Downstream Of DAF-16 (Regulated by DAF-16) (dod-23), Caenorhabditis elegans

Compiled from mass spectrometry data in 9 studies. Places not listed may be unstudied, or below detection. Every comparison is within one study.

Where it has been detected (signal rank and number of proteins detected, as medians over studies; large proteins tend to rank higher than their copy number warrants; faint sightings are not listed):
  adult worm  rank 840 of 1900 (1 study)
  young adult  rank 1900 of 5400 (1 study)
  whole organism  rank 2200 of 4200 (2 studies, 2000 to 2300)
  whole body  rank 2400 of 5100 (4 studies, 1700 to 3100)
  whole animal  rank 3900 of 6000 (1 study)

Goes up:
  adult day 10 vs adult day 1 [single whole adult Caenorhabditis elegans worms]: quantified only in Day 10 (n=10)
  adult day 5 vs adult day 1 [single whole adult Caenorhabditis elegans worms]: quantified only in Day 5 (n=11)
  day 15 vs day 1 of adulthood, wild type [whole adult C. elegans worms]: 2.1-fold (n=4)
  tif-1A RNAi vs control RNAi at adult day 12 [whole adult Caenorhabditis elegans worms fed E. coli HT115]: 1.7-fold (n=5)
  adult day 12 vs adult day 2, both control RNAi [whole adult Caenorhabditis elegans worms fed E. coli HT115]: 2.3-fold (n=5)
  cisplatin (300 ug/ml, 6 h) vs untreated [1-day-old adult Caenorhabditis elegans wild-type worms]: 1.8-fold (n=4)
  cisplatin (300 ug/ml, 6 h) vs untreated, in sek-1 mutants [1-day-old adult Caenorhabditis elegans sek-1 mutant worms]: 2-fold (n=4)

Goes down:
  mobility class C vs mobility class A [single whole aged Caenorhabditis elegans worms]: 3-fold (n=10)
  mobility class C vs mobility class B [single whole aged Caenorhabditis elegans worms]: 3.5-fold (n=10)
  daf-2(e1370) vs wild type, both at day 15 of adulthood [whole adult C. elegans worms]: 2-fold (n=4)